## CYS4, Cysteine proteinase inhibitor 4 in Arabidopsis thaliana

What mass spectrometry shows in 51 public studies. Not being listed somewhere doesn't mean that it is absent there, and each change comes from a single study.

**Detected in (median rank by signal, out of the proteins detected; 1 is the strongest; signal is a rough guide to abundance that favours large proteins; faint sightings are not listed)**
- leaf trichomes	no. 15 of 940 (1 study)
- dry seed	no. 260 of 2800 (1 study)
- seed	no. 370 of 1400 (3 studies, 130 to 450)
- leaf	no. 630 of 2600 (10 studies, middle half 510 to 1200)
- whole plant	no. 1300 of 4800 (4 studies, 840 to 3000)
- leaf epidermis (Arabidopsis thaliana with Fusarium graminearum)	no. 1300 of 3600 (1 study)
- leaf epidermis	no. 1300 of 3700 (1 study)
- seedling	no. 1500 of 4500 (14 studies, middle half 1200 to 2200)
- seedling (Arabidopsis thaliana with Actinacidiphila bryophytorum)	no. 1200 of 2400 (1 study)
- rosette	no. 1500 of 3800 (3 studies, 940 to 2100)
- cultured cells	no. 1900 of 4700 (2 studies, 1200 to 2600)
- seedling (Arabidopsis thaliana with Actinacidiphila cocklensis)	no. 1400 of 2400 (1 study)
- shoot	no. 2100 of 4400 (5 studies, 1200 to 3500)
- root	no. 2600 of 6600 (5 studies, 740 to 5300)
- cell suspension culture	no. 2700 of 4800 (1 study)

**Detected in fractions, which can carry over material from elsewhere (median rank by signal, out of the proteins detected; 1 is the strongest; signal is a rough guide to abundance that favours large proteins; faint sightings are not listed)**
- rosette, apoplast	no. 12 of 820 (1 study)
- leaf apoplast, apoplastic fluid (Arabidopsis thaliana with Albugo candida)	no. 38 of 2000 (1 study)
- leaf apoplast, apoplastic fluid (Arabidopsis thaliana with Albugo laibachii)	no. 42 of 2000 (1 study)
- leaf apoplast, apoplastic fluid	no. 62 of 1400 (2 studies, 30 to 93)
- leaf, apoplastic fluid	no. 210 of 1300 (1 study)
- chloroplasts	no. 480 of 3700 (1 study)
- seed, monosomes	no. 840 of 6300 (1 study)
- leaf, thylakoid membranes	no. 520 of 2000 (1 study)

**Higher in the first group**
- 150 mM NaCl (24 h) vs control medium, in roots of 21-day-old Arabidopsis thaliana Col-0 seedlings: 1.6-fold (n=3)
- 72 h vs 48 h after imbibition, in seeds of Arabidopsis thaliana Col-0: 1.5-fold (n=3)
- imbibed (48 h) vs freshly harvested seeds, polysomal fraction, in seeds of Arabidopsis thaliana accession Col-0: 5.7-fold (n=3)
- 150 mM NaCl for 2 days vs untreated, in Col-0, in seedlings of Arabidopsis thaliana Col-0: 2.4-fold (n=3)

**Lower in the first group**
- Cvi-0 vs Col-0, imbibed seeds, monosomal fraction, in seeds of Arabidopsis thaliana accession Cvi-0 vs seeds of Arabidopsis thaliana accession Col-0: 2.1-fold (n=3)
- Cvi-0 vs Col-0, imbibed seeds, polysomal fraction, in seeds of Arabidopsis thaliana accession Cvi-0 vs seeds of Arabidopsis thaliana accession Col-0: 2.2-fold (n=3)
- 48 h white light vs 0 h (etiolated), in whole seedlings of Arabidopsis thaliana Col-0 grown 3 days in the dark: 2.5-fold (n=3)
- 72 h white light vs 0 h (etiolated), in whole seedlings of Arabidopsis thaliana Col-0 grown 3 days in the dark: 2.3-fold (n=3)
- 96 h white light vs 0 h (etiolated), in whole seedlings of Arabidopsis thaliana Col-0 grown 3 days in the dark: 2.9-fold (n=3)
- proUBQ10::sfGFP-MfnG (OMY-producing) vs wild type, in shoots of 14-day-old Arabidopsis thaliana seedlings grown on MS Gelzan plates: 1.8-fold (n=3)
- carbon starvation vs control with carbon, in atg5 knockout, in Arabidopsis thaliana plants: 1.5-fold (n=4)
- nitrogen starvation vs control with nitrogen, in atg8 nine-gene mutant, in Arabidopsis thaliana plants: 1.6-fold (n=4)

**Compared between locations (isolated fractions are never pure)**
- purified trichomes vs trichome-depleted leaf, in Arabidopsis thaliana: 5-fold higher (n=4)